## RHTO_00300, Peroxisomal 3-ketoacyl-CoA thiolase in Rhodotorula toruloides

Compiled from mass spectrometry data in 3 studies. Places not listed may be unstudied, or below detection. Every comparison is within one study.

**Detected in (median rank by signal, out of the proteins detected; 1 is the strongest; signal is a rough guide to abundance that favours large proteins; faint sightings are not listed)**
- cultured cells [rank 800 of 2800 (3 studies, 590 to 1000)]

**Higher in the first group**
- xylose vs glucose as sole carbon source — Rhodotorula toruloides CBS 14 cells grown in batch bioreactor cultures under nitrogen limitation — 2-fold (n=3)
- 120 h stationary phase vs 48 h exponential phase — Rhodotorula toruloides cells grown on xylose in batch bioreactors — 2.2-fold (n=3)
- 168 h late stationary phase vs 48 h exponential phase — Rhodotorula toruloides cells grown on xylose in batch bioreactors — 1.9-fold (n=3)